Protein content of human HCT116 colorectal carcinoma cells treated with DMSO vehicle for 6 hours (rows 1–543 of 5982)

HCT116 is a human colorectal carcinoma cell line that is widely used in cancer biology. These cells received only the DMSO vehicle for 6 hours, serving as the untreated baseline for an experiment with the anticancer sulfonamide indisulam. Whole-cell lysates were measured by label-free data-independent acquisition mass spectrometry.

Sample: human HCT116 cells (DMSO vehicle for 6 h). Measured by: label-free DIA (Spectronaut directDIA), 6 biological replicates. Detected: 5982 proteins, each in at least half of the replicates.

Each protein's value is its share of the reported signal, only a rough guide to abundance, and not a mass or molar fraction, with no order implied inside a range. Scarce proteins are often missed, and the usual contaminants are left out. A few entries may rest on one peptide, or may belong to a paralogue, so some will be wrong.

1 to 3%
  ACTB – Actin, cytoplasmic 1
  HSP90AB1 – Heat shock protein HSP 90-beta

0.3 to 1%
  ALDOA – Fructose-bisphosphate aldolase A
  CFL1 – Cofilin-1
  EEF1A1 – Elongation factor 1-alpha 1
  ENO1 – Alpha-enolase
  FAU – Ubiquitin-like FUBI-ribosomal protein eS30 fusion protein
  GAPDH – Glyceraldehyde-3-phosphate dehydrogenase
  H1-4 – Histone H1.4
  H2AC4/H2AC11/H2AC7/… – Histone H2A type 1-B/E
  H2BC11/H2BC21 – Histone H2B type 1-J
  H2BC5/H2BC18/H2BC9/… – Histone H2B type 1-D
  H4C1 – Histone H4
  HNRNPA1 – Heterogeneous nuclear ribonucleoprotein A1
  HSP90AA1 – Heat shock protein HSP 90-alpha
  HSPA1A/HSPA1B – Heat shock 70 kDa protein 1A
  HSPA5 – Endoplasmic reticulum chaperone BiP
  HSPA8 – Heat shock cognate 71 kDa protein
  HSPD1 – 60 kDa heat shock protein, mitochondrial
  HSPE1 – 10 kDa heat shock protein, mitochondrial
  KRT18 – Keratin, type I cytoskeletal 18
  KRT19 – Keratin, type I cytoskeletal 19
  KRT8 – Keratin, type II cytoskeletal 8
  LDHA – L-lactate dehydrogenase A chain
  NCL – Nucleolin
  NME2 – Nucleoside diphosphate kinase B
  PFN1 – Profilin-1
  PKM – Pyruvate kinase PKM
  PPIA – Peptidyl-prolyl cis-trans isomerase A
  PRDX1 – Peroxiredoxin-1
  RDX – Radixin
  RPLP2 – Large ribosomal subunit protein P2
  RPS27A – Ubiquitin-ribosomal protein eS31 fusion protein
  TUBA1B – Tubulin alpha-1B chain
  TUBB – Tubulin beta chain
  TUBB4B – Tubulin beta-4B chain
  YWHAZ – 14-3-3 protein zeta/delta

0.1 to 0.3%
  ACTN4 – Alpha-actinin-4
  AHCY – Adenosylhomocysteinase
  ANXA1 – Annexin A1
  ANXA2 – Annexin A2
  ANXA3 – Annexin A3
  ANXA5 – Annexin A5
  ATP5F1A – ATP synthase F(1) complex subunit alpha, mitochondrial
  ATP5F1B – ATP synthase F(1) complex subunit beta, mitochondrial
  C1QBP – Complement component 1 Q subcomponent-binding protein, mitochondrial
  CALM1/CALM2/CALM3 – Calmodulin-1
  CALR – Calreticulin
  CCT3 – T-complex protein 1 subunit gamma
  CCT4 – T-complex protein 1 subunit delta
  CCT6A – T-complex protein 1 subunit zeta
  CCT7 – T-complex protein 1 subunit eta
  CCT8 – T-complex protein 1 subunit theta
  CKB – Creatine kinase B-type
  CLIC1 – Chloride intracellular channel protein 1
  CLTC – Clathrin heavy chain 1
  CPOX – Oxygen-dependent coproporphyrinogen-III oxidase, mitochondrial
  CYB5B – Cytochrome b5 type B
  DDX5 – Probable ATP-dependent RNA helicase DDX5
  DHX9 – ATP-dependent RNA helicase A
  EEF1B2 – Elongation factor 1-beta
  EEF1D – Elongation factor 1-delta
  EEF1G – Elongation factor 1-gamma
  EEF2 – Elongation factor 2
  EFTUD2 – 116 kDa U5 small nuclear ribonucleoprotein component
  EIF4A1 – Eukaryotic initiation factor 4A-I
  EIF5A – Eukaryotic translation initiation factor 5A-1
  EZR – Ezrin
  FABP5 – Fatty acid-binding protein 5
  FASN – Fatty acid synthase
  FSCN1 – Fascin
  GSTP1 – Glutathione S-transferase P
  H2AZ1/H2AZ2 – Histone H2A.Z
  H3C15 – Histone H3.2
  HADHB – Trifunctional enzyme subunit beta, mitochondrial
  HMGA1 – High mobility group protein HMG-I/HMG-Y
  HMGB1 – High mobility group protein B1
  HNRNPA2B1 – Heterogeneous nuclear ribonucleoproteins A2/B1
  HNRNPA3 – Heterogeneous nuclear ribonucleoprotein A3
  HNRNPC – Heterogeneous nuclear ribonucleoproteins C1/C2
  HNRNPH2 – Heterogeneous nuclear ribonucleoprotein H2
  HNRNPK – Heterogeneous nuclear ribonucleoprotein K
  HNRNPU – Heterogeneous nuclear ribonucleoprotein U
  HSP90B1 – Endoplasmin
  HSPA2 – Heat shock-related 70 kDa protein 2
  HSPA9 – Stress-70 protein, mitochondrial
  HSPB1 – Heat shock protein beta-1
  KRT7 – Keratin, type II cytoskeletal 7
  LDHB – L-lactate dehydrogenase B chain
  LGALS1 – Galectin-1
  LMNA – Prelamin-A/C
  LRRC59 – Leucine-rich repeat-containing protein 59
  MDH2 – Malate dehydrogenase, mitochondrial
  MED6 – Mediator of RNA polymerase II transcription subunit 6
  MORN4 – MORN repeat-containing protein 4
  MYL6 – Myosin light polypeptide 6
  NACA – Nascent polypeptide-associated complex subunit alpha, muscle-specific form
  NME1 – Nucleoside diphosphate kinase A
  NONO – Non-POU domain-containing octamer-binding protein
  NPM1 – Nucleophosmin
  OPA1 – Dynamin-like GTPase OPA1, mitochondrial
  P4HB – Protein disulfide-isomerase
  PARK7 – Parkinson disease protein 7
  PCBP1 – Poly(rC)-binding protein 1
  PCBP2 – Poly(rC)-binding protein 2
  PCNA – Proliferating cell nuclear antigen
  PDIA3 – Protein disulfide-isomerase A3
  PEBP1 – Phosphatidylethanolamine-binding protein 1
  PGAM1 – Phosphoglycerate mutase 1
  PGK1 – Phosphoglycerate kinase 1
  PHB1 – Prohibitin 1
  PHB2 – Prohibitin-2
  PLEC – Plectin
  PPA1 – Inorganic pyrophosphatase
  PPIB – Peptidyl-prolyl cis-trans isomerase B
  PRDX3 – Thioredoxin-dependent peroxide reductase, mitochondrial
  PRDX6 – Peroxiredoxin-6
  PRKDC – DNA-dependent protein kinase catalytic subunit
  PTGES3 – Prostaglandin E synthase 3
  PTMA – Prothymosin alpha
  RAC3 – Ras-related C3 botulinum toxin substrate 3
  RACK1 – Small ribosomal subunit protein RACK1
  RAN – GTP-binding nuclear protein Ran
  RPL10 – Large ribosomal subunit protein uL16
  RPL10A – Large ribosomal subunit protein uL1
  RPL12 – Large ribosomal subunit protein uL11
  RPL13 – Large ribosomal subunit protein eL13
  RPL13A – Large ribosomal subunit protein uL13
  RPL14 – Large ribosomal subunit protein eL14
  RPL15 – Large ribosomal subunit protein eL15
  RPL17 – Large ribosomal subunit protein uL22
  RPL18 – Large ribosomal subunit protein eL18
  RPL19 – Large ribosomal subunit protein eL19
  RPL23 – Large ribosomal subunit protein uL14
  RPL23A – Large ribosomal subunit protein uL23
  RPL24 – Large ribosomal subunit protein eL24
  RPL26 – Large ribosomal subunit protein uL24
  RPL27A – Large ribosomal subunit protein uL15
  RPL31 – Large ribosomal subunit protein eL31
  RPL34 – Large ribosomal subunit protein eL34
  RPL36 – Large ribosomal subunit protein eL36
  RPL38 – Large ribosomal subunit protein eL38
  RPL6 – Large ribosomal subunit protein eL6
  RPL7 – Large ribosomal subunit protein uL30
  RPL7A – Large ribosomal subunit protein eL8
  RPL8 – Large ribosomal subunit protein uL2
  RPLP0 – Large ribosomal subunit protein uL10
  RPS10 – Small ribosomal subunit protein eS10
  RPS12 – Small ribosomal subunit protein eS12
  RPS14 – Small ribosomal subunit protein uS11
  RPS16 – Small ribosomal subunit protein uS9
  RPS18 – Small ribosomal subunit protein uS13
  RPS19 – Small ribosomal subunit protein eS19
  RPS2 – Small ribosomal subunit protein uS5
  RPS20 – Small ribosomal subunit protein uS10
  RPS21 – Small ribosomal subunit protein eS21
  RPS23 – Small ribosomal subunit protein uS12
  RPS25 – Small ribosomal subunit protein eS25
  RPS27 – Small ribosomal subunit protein eS27
  RPS27L – Ribosomal protein eS27-like
  RPS28 – Small ribosomal subunit protein eS28
  RPS3 – Small ribosomal subunit protein uS3
  RPS4X – Small ribosomal subunit protein eS4, X isoform
  RPS5 – Small ribosomal subunit protein uS7
  RPS6 – Small ribosomal subunit protein eS6
  RPS8 – Small ribosomal subunit protein eS8
  RPS9 – Small ribosomal subunit protein uS4
  RPSA – Small ribosomal subunit protein uS2
  S100A10 – Protein S100-A10
  S100A11 – Protein S100-A11
  S100A6 – Protein S100-A6
  SERBP1 – SERPINE1 mRNA-binding protein 1
  SET – Protein SET
  SFN – 14-3-3 protein sigma
  SHMT2 – Serine hydroxymethyltransferase, mitochondrial
  SLC25A5 – ADP/ATP translocase 2
  SNU13 – NHP2-like protein 1
  SRSF1 – Serine/arginine-rich splicing factor 1
  SRSF3 – Serine/arginine-rich splicing factor 3
  SSU72 – RNA polymerase II subunit A C-terminal domain phosphatase SSU72
  SYNCRIP – Heterogeneous nuclear ribonucleoprotein Q
  TCP1 – T-complex protein 1 subunit alpha
  TPI1 – Triosephosphate isomerase
  TPM3 – Tropomyosin alpha-3 chain
  TPM4 – Tropomyosin alpha-4 chain
  TUBB2A – Tubulin beta-2A chain
  TXN – Thioredoxin
  XRCC5 – X-ray repair cross-complementing protein 5
  XRCC6 – X-ray repair cross-complementing protein 6
  YWHAB – 14-3-3 protein beta/alpha

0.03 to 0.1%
  AARS1 – Alanine--tRNA ligase, cytoplasmic
  ABHD10 – Palmitoyl-protein thioesterase ABHD10, mitochondrial
  ACADVL – Very long-chain specific acyl-CoA dehydrogenase, mitochondrial
  ACLY – ATP-citrate synthase
  ACOT7 – Cytosolic acyl coenzyme A thioester hydrolase
  ACTR3 – Actin-related protein 3
  ADIRF – Adipogenesis regulatory factor
  AHSA1 – Activator of 90 kDa heat shock protein ATPase homolog 1
  AKAP12 – A-kinase anchor protein 12
  ALDH1A3 – Retinaldehyde dehydrogenase 3
  ALYREF – THO complex subunit 4
  ANP32A – Acidic leucine-rich nuclear phosphoprotein 32 family member A
  ANP32B – Acidic leucine-rich nuclear phosphoprotein 32 family member B
  ANXA11 – Annexin A11
  APEX1 – DNA repair nuclease/redox regulator APEX1
  ARF3/ARF1 – ADP-ribosylation factor 3
  ARHGDIA – Rho GDP-dissociation inhibitor 1
  ASNS – Asparagine synthetase [glutamine-hydrolyzing]
  ATIC – Bifunctional purine biosynthesis protein ATIC
  ATP1A1 – Sodium/potassium-transporting ATPase subunit alpha-1
  ATP1B3 – Sodium/potassium-transporting ATPase subunit beta-3
  ATP2A2 – Sarcoplasmic/endoplasmic reticulum calcium ATPase 2
  ATP5F1C – ATP synthase F(1) complex subunit gamma, mitochondrial
  ATP5PD – ATP synthase peripheral stalk subunit d, mitochondrial
  BANF1 – Barrier-to-autointegration factor
  BOLA2 – BolA-like protein 2
  BSG – Basigin
  BZW1 – eIF5-mimic protein 2
  CACYBP – Calcyclin-binding protein
  CALU – Calumenin
  CAND1 – Cullin-associated NEDD8-dissociated protein 1
  CANX – Calnexin
  CAP1 – Adenylyl cyclase-associated protein 1
  CAPN1 – Calpain-1 catalytic subunit
  CAPN2 – Calpain-2 catalytic subunit
  CAPNS1 – Calpain small subunit 1
  CAPRIN1 – Caprin-1
  CAPZA1 – F-actin-capping protein subunit alpha-1
  CAPZB – F-actin-capping protein subunit beta
  CBX3 – Chromobox protein homolog 3
  CCT2 – T-complex protein 1 subunit beta
  CCT5 – T-complex protein 1 subunit epsilon
  CCT6B – T-complex protein 1 subunit zeta-2
  CDC37 – Hsp90 co-chaperone Cdc37
  CDC42 – Cell division control protein 42 homolog
  CIRBP – Cold-inducible RNA-binding protein
  CLTA – Clathrin light chain A
  CNBP – CCHC-type zinc finger nucleic acid binding protein
  CNDP2 – Cytosolic non-specific dipeptidase
  CNN2 – Calponin-2
  COPA – Coatomer subunit alpha
  COTL1 – Coactosin-like protein
  COX4I1 – Cytochrome c oxidase subunit 4 isoform 1, mitochondrial
  COX5A – Cytochrome c oxidase subunit 5A, mitochondrial
  COX7C – Cytochrome c oxidase subunit 7C, mitochondrial
  CPNE3 – Copine-3
  CPNE7 – Copine-7
  CS – Citrate synthase, mitochondrial
  CSDE1 – Cold shock domain-containing protein E1
  CSE1L – Exportin-2
  CSTB – Cystatin-B
  CTTN – Src substrate cortactin
  CYRIB – CYFIP-related Rac1 interactor B
  DARS1 – Aspartate--tRNA ligase, cytoplasmic
  DDB1 – DNA damage-binding protein 1
  DDOST – Dolichyl-diphosphooligosaccharide--protein glycosyltransferase 48 kDa subunit
  DDT – D-dopachrome decarboxylase
  DDX21 – Nucleolar RNA helicase 2
  DDX39B – Spliceosome RNA helicase DDX39B
  DDX3X – ATP-dependent RNA helicase DDX3X
  DDX6 – Probable ATP-dependent RNA helicase DDX6
  DHX15 – ATP-dependent RNA helicase DHX15
  DNAJA1 – DnaJ homolog subfamily A member 1
  DNAJA2 – DnaJ homolog subfamily A member 2
  DNAJB1 – DnaJ homolog subfamily B member 1
  DSTN – Destrin
  DUT – Deoxyuridine 5'-triphosphate nucleotidohydrolase, mitochondrial
  EBNA1BP2 – Probable rRNA-processing protein EBP2
  ECI1 – Enoyl-CoA delta isomerase 1, mitochondrial
  EEF1A2 – Elongation factor 1-alpha 2
  EIF1 – Eukaryotic translation initiation factor 1
  EIF1AX – Eukaryotic translation initiation factor 1A, X-chromosomal
  EIF2S1 – Eukaryotic translation initiation factor 2 subunit 1
  EIF2S2 – Eukaryotic translation initiation factor 2 subunit 2
  EIF2S3 – Eukaryotic translation initiation factor 2 subunit 3
  EIF3B – Eukaryotic translation initiation factor 3 subunit B
  EIF3C – Eukaryotic translation initiation factor 3 subunit C
  EIF3D – Eukaryotic translation initiation factor 3 subunit D
  EIF3E – Eukaryotic translation initiation factor 3 subunit E
  EIF3F – Eukaryotic translation initiation factor 3 subunit F
  EIF3G – Eukaryotic translation initiation factor 3 subunit G
  EIF3I – Eukaryotic translation initiation factor 3 subunit I
  EIF3K – Eukaryotic translation initiation factor 3 subunit K
  EIF3L – Eukaryotic translation initiation factor 3 subunit L
  EIF3M – Eukaryotic translation initiation factor 3 subunit M
  EIF4A3 – Eukaryotic initiation factor 4A-III
  EIF4G1 – Eukaryotic translation initiation factor 4 gamma 1
  EIF4H – Eukaryotic translation initiation factor 4H
  EIF6 – Eukaryotic translation initiation factor 6
  ELAVL1 – ELAV-like protein 1
  ELMO3 – Engulfment and cell motility protein 3
  ELOC – Elongin-C
  ENO2 – Gamma-enolase
  ERH – Enhancer of rudimentary homolog
  ERP29 – Endoplasmic reticulum resident protein 29
  ESD – S-formylglutathione hydrolase
  ETF1 – Eukaryotic peptide chain release factor subunit 1
  ETFB – Electron transfer flavoprotein subunit beta
  EWSR1 – RNA-binding protein EWS
  FAM3C – Protein FAM3C
  FARSB – Phenylalanine--tRNA ligase beta subunit
  FBL – rRNA 2'-O-methyltransferase fibrillarin
  FEN1 – Flap endonuclease 1
  FKBP4 – Peptidyl-prolyl cis-trans isomerase FKBP4
  FLNA – Filamin-A
  FLNC – Filamin-C
  FUBP1 – Far upstream element-binding protein 1
  G3BP1 – Ras GTPase-activating protein-binding protein 1
  GANAB – Neutral alpha-glucosidase AB
  GARS1 – Glycine--tRNA ligase
  GART – Trifunctional purine biosynthetic protein adenosine-3
  GDI2 – Rab GDP dissociation inhibitor beta
  GGA1 – ADP-ribosylation factor-binding protein GGA1
  GLO1 – Lactoylglutathione lyase
  GMPS – GMP synthase [glutamine-hydrolyzing]
  GOT2 – Aspartate aminotransferase, mitochondrial
  GPI – Glucose-6-phosphate isomerase
  GRPEL1 – GrpE protein homolog 1, mitochondrial
  GSR – Glutathione reductase, mitochondrial
  H1-0 – Histone H1.0
  H2AC21 – Histone H2A type 2-B
  HINT1 – Adenosine 5'-monophosphoramidase HINT1
  HLA-B – HLA class I histocompatibility antigen, B alpha chain
  HMGB2 – High mobility group protein B2
  HNRNPA0 – Heterogeneous nuclear ribonucleoprotein A0
  HNRNPAB – Heterogeneous nuclear ribonucleoprotein A/B
  HNRNPD – Heterogeneous nuclear ribonucleoprotein D0
  HNRNPDL – Heterogeneous nuclear ribonucleoprotein D-like
  HNRNPF – Heterogeneous nuclear ribonucleoprotein F
  HNRNPH1 – Heterogeneous nuclear ribonucleoprotein H
  HNRNPH3 – Heterogeneous nuclear ribonucleoprotein H3
  HNRNPL – Heterogeneous nuclear ribonucleoprotein L
  HNRNPM – Heterogeneous nuclear ribonucleoprotein M
  HNRNPR – Heterogeneous nuclear ribonucleoprotein R
  HSPA4 – Heat shock 70 kDa protein 4
  HSPH1 – Heat shock protein 105 kDa
  HYOU1 – Hypoxia up-regulated protein 1
  IL18 – Interleukin-18
  ILF2 – Interleukin enhancer-binding factor 2
  ILF3 – Interleukin enhancer-binding factor 3
  IMPDH2 – Inosine-5'-monophosphate dehydrogenase 2
  IPO5 – Importin-5
  ISYNA1 – Inositol-3-phosphate synthase 1
  ITGB1 – Integrin beta-1
  JPT1 – Jupiter microtubule associated homolog 1
  KHDRBS1 – KH domain-containing, RNA-binding, signal transduction-associated protein 1
  KHSRP – Far upstream element-binding protein 2
  KPNA2 – Importin subunit alpha-1
  KPNB1 – Importin subunit beta-1
  LASP1 – LIM and SH3 domain protein 1
  LMNB1 – Lamin-B1
  LMNB2 – Lamin-B2
  LRPPRC – Leucine-rich PPR motif-containing protein, mitochondrial
  LSM3 – U6 snRNA-associated Sm-like protein LSm3
  MACROH2A1 – Core histone macro-H2A.1
  MAGOH/MAGOHB – Protein mago nashi homolog
  MAT2A – S-adenosylmethionine synthase isoform type-2
  MATR3 – Matrin-3
  MCM3 – DNA replication licensing factor MCM3
  MCM7 – DNA replication licensing factor MCM7
  MDH1 – Malate dehydrogenase, cytoplasmic
  MRPL12 – Large ribosomal subunit protein bL12m
  MSN – Moesin
  MT-CO2 – Cytochrome c oxidase subunit 2
  MT2A – Metallothionein-2
  MTHFD1 – C-1-tetrahydrofolate synthase, cytoplasmic
  MTHFD2 – Bifunctional methylenetetrahydrofolate dehydrogenase/cyclohydrolase, mitochondrial
  MYH10 – Myosin-10
  MYH11 – Myosin-11
  MYH9 – Myosin-9
  MYL12B/MYL12A – Myosin regulatory light chain 12B
  NAMPT – Nicotinamide phosphoribosyltransferase
  NAP1L1 – Nucleosome assembly protein 1-like 1
  NARS1 – Asparagine--tRNA ligase, cytoplasmic
  NASP – Nuclear autoantigenic sperm protein
  NOLC1 – Nucleolar and coiled-body phosphoprotein 1
  NOP2 – 28S rRNA (cytosine(4447)-C(5))-methyltransferase
  NOP56 – Nucleolar protein 56
  NOP58 – Nucleolar protein 58
  NPEPPS – Puromycin-sensitive aminopeptidase
  NPM3 – Nucleoplasmin-3
  NQO1 – NAD(P)H dehydrogenase [quinone] 1
  NUDC – Nuclear migration protein nudC
  OLA1 – Obg-like ATPase 1
  PA2G4 – Proliferation-associated protein 2G4
  PABPC1 – Polyadenylate-binding protein 1
  PAICS – Bifunctional phosphoribosylaminoimidazole carboxylase/phosphoribosylaminoimidazole succinocarboxamide synthetase
  PARP1 – Poly [ADP-ribose] polymerase 1
  PCBD1 – Pterin-4-alpha-carbinolamine dehydratase
  PCBP3 – Poly(rC)-binding protein 3
  PDAP1 – 28 kDa heat- and acid-stable phosphoprotein
  PDCD6IP – Programmed cell death 6-interacting protein
  PDIA4 – Protein disulfide-isomerase A4
  PDIA6 – Protein disulfide-isomerase A6
  PFKP – ATP-dependent 6-phosphofructokinase, platelet type
  PGD – 6-phosphogluconate dehydrogenase, decarboxylating
  PHGDH – D-3-phosphoglycerate dehydrogenase
  PLIN3 – Perilipin-3
  PLP2 – Proteolipid protein 2
  PPP1CA – Serine/threonine-protein phosphatase PP1-alpha catalytic subunit
  PPP2CB – Serine/threonine-protein phosphatase 2A catalytic subunit beta isoform
  PPP2R1A – Serine/threonine-protein phosphatase 2A 65 kDa regulatory subunit A alpha isoform
  PRDX2 – Peroxiredoxin-2
  PRDX4 – Peroxiredoxin-4
  PRDX5 – Peroxiredoxin-5, mitochondrial
  PRKCSH – Glucosidase 2 subunit beta
  PRMT1 – Protein arginine N-methyltransferase 1
  PRPF19 – Pre-mRNA-processing factor 19
  PSAP – Prosaposin
  PSAT1 – Phosphoserine aminotransferase
  PSMA3 – Proteasome subunit alpha type-3
  PSMA4 – Proteasome subunit alpha type-4
  PSMA5 – Proteasome subunit alpha type-5
  PSMA7 – Proteasome subunit alpha type-7
  PSMB1 – Proteasome subunit beta type-1
  PSMC2 – 26S proteasome regulatory subunit 7
  PSMC3 – 26S proteasome regulatory subunit 6A
  PSMC5 – 26S proteasome regulatory subunit 8
  PSMD1 – 26S proteasome non-ATPase regulatory subunit 1
  PSMD11 – 26S proteasome non-ATPase regulatory subunit 11
  PSMD2 – 26S proteasome non-ATPase regulatory subunit 2
  PSME1 – Proteasome activator complex subunit 1
  PTBP1 – Polypyrimidine tract-binding protein 1
  PTMS – Parathymosin
  PUF60 – Poly(U)-binding-splicing factor PUF60
  PYGL – Glycogen phosphorylase, liver form
  RAB11B – Ras-related protein Rab-11B
  RAB7A – Ras-related protein Rab-7a
  RAD23B – UV excision repair protein RAD23 homolog B
  RANBP1 – Ran-specific GTPase-activating protein
  RANGAP1 – Ran GTPase-activating protein 1
  RARS1 – Arginine--tRNA ligase, cytoplasmic
  RBBP4 – Histone-binding protein RBBP4
  RBBP7 – Histone-binding protein RBBP7
  RBM8A – RNA-binding protein 8A
  RBMX – RNA-binding motif protein, X chromosome
  RBP1 – Retinol-binding protein 1
  RCC1 – Regulator of chromosome condensation
  RHOA – Transforming protein RhoA
  RNH1 – Ribonuclease inhibitor
  RPL11 – Large ribosomal subunit protein uL5
  RPL18A – Large ribosomal subunit protein eL20
  RPL21 – Large ribosomal subunit protein eL21
  RPL22 – Large ribosomal subunit protein eL22
  RPL27 – Large ribosomal subunit protein eL27
  RPL28 – Large ribosomal subunit protein eL28
  RPL29 – Large ribosomal subunit protein eL29
  RPL3 – Large ribosomal subunit protein uL3
  RPL30 – Large ribosomal subunit protein eL30
  RPL35 – Large ribosomal subunit protein uL29
  RPL35A – Large ribosomal subunit protein eL33
  RPL36A – Large ribosomal subunit protein eL42
  RPL36AL – Ribosomal protein eL42-like
  RPL4 – Large ribosomal subunit protein uL4
  RPN1 – Dolichyl-diphosphooligosaccharide--protein glycosyltransferase subunit 1
  RPS11 – Small ribosomal subunit protein uS17
  RPS13 – Small ribosomal subunit protein uS15
  RPS15A – Small ribosomal subunit protein uS8
  RPS17 – Small ribosomal subunit protein eS17
  RPS26 – Small ribosomal subunit protein eS26
  RPS3A – Small ribosomal subunit protein eS1
  RPS7 – Small ribosomal subunit protein eS7
  RSL1D1 – Ribosomal L1 domain-containing protein 1
  RUVBL1 – RuvB-like 1
  RUVBL2 – RuvB-like 2
  S100A13 – Protein S100-A13
  S100A4 – Protein S100-A4
  SF3B2 – Splicing factor 3B subunit 2
  SF3B3 – Splicing factor 3B subunit 3
  SFPQ – Splicing factor, proline- and glutamine-rich
  SH3BGRL3 – SH3 domain-binding glutamic acid-rich-like protein 3
  SKP1 – S-phase kinase-associated protein 1
  SLC25A3 – Solute carrier family 25 member 3
  SLC25A6 – ADP/ATP translocase 3
  SLC2A1 – Solute carrier family 2, facilitated glucose transporter member 1
  SLC3A2 – Amino acid transporter heavy chain SLC3A2
  SLIRP – SRA stem-loop-interacting RNA-binding protein, mitochondrial
  SND1 – Staphylococcal nuclease domain-containing protein 1
  SNRNP200 – U5 small nuclear ribonucleoprotein 200 kDa helicase
  SNRNP70 – U1 small nuclear ribonucleoprotein 70 kDa
  SNRPD2 – Small nuclear ribonucleoprotein Sm D2
  SNRPD3 – Small nuclear ribonucleoprotein Sm D3
  SOD1 – Superoxide dismutase [Cu-Zn]
  SORD – Sorbitol dehydrogenase
  SRM – Spermidine synthase
  SRSF2 – Serine/arginine-rich splicing factor 2
  SRSF7 – Serine/arginine-rich splicing factor 7
  SSB – Lupus La protein
  SSBP1 – Single-stranded DNA-binding protein, mitochondrial
  SSRP1 – FACT complex subunit SSRP1
  ST13 – Hsc70-interacting protein
  STIP1 – Stress-induced-phosphoprotein 1
  STMN1 – Stathmin
  STRAP – Serine-threonine kinase receptor-associated protein
  SUB1 – Activated RNA polymerase II transcriptional coactivator p15
  SUMO3 – Small ubiquitin-related modifier 3
  SUPT16H – FACT complex subunit SPT16
  TAF15 – TATA-binding protein-associated factor 2N
  TALDO1 – Transaldolase
  TARS1 – Threonine--tRNA ligase 1, cytoplasmic
  TBCA – Tubulin-specific chaperone A
  TKT – Transketolase
  TMA7 – Translation machinery-associated protein 7
  TMED9 – Transmembrane emp24 domain-containing protein 9
  TMOD3 – Tropomodulin-3
  TMPO – Lamina-associated polypeptide 2, isoform alpha
  TOP1 – DNA topoisomerase 1
  TPD52L2 – Tumor protein D54
  TPT1 – Translationally-controlled tumor protein
  TRAP1 – Heat shock protein 75 kDa, mitochondrial
  TRIM28 – Transcription intermediary factor 1-beta
  TRMT112 – Multifunctional methyltransferase subunit TRM112-like protein
  TSNAX – Translin-associated protein X
  TTC27 – Tetratricopeptide repeat protein 27
  TUBA1C – Tubulin alpha-1C chain
  TUFM – Elongation factor Tu, mitochondrial
  TXNDC17 – Thioredoxin domain-containing protein 17
  TXNDC5 – Thioredoxin domain-containing protein 5
  U2AF1 – Splicing factor U2AF 35 kDa subunit
  U2AF2 – Splicing factor U2AF 65 kDa subunit
  UBA1 – Ubiquitin-like modifier-activating enzyme 1
  UBE2D2 – Ubiquitin-conjugating enzyme E2 D2
  UBE2I – SUMO-conjugating enzyme UBC9
  UBE2L3 – Ubiquitin-conjugating enzyme E2 L3
  UBE2N – Ubiquitin-conjugating enzyme E2 N
  UBE2O – (E3-independent) E2 ubiquitin-conjugating enzyme
  UBE2V1 – Ubiquitin-conjugating enzyme E2 variant 1
  UGDH – UDP-glucose 6-dehydrogenase
  UQCRC1 – Cytochrome b-c1 complex subunit 1, mitochondrial
  UQCRFS1 – Cytochrome b-c1 complex subunit Rieske, mitochondrial
  VAT1 – Synaptic vesicle membrane protein VAT-1 homolog
  VCL – Vinculin
  VCP – Transitional endoplasmic reticulum ATPase
  VDAC1 – Non-selective voltage-gated ion channel VDAC1
  VDAC2 – Non-selective voltage-gated ion channel VDAC2
  WDR1 – WD repeat-containing protein 1
  XPO1 – Exportin-1
  YARS1 – Tyrosine--tRNA ligase, cytoplasmic
  YBX1 – Y-box-binding protein 1
  YWHAE – 14-3-3 protein epsilon
  YWHAG – 14-3-3 protein gamma
  YWHAH – 14-3-3 protein eta
  YWHAQ – 14-3-3 protein theta

The most abundant proteins are the usual cytoskeletal, chaperone, glycolytic, ribosomal and histone proteins of a proliferating cell line. Keratins 8, 18 and 19 rank near the top, reflecting the simple-epithelial origin of these colon cancer cells.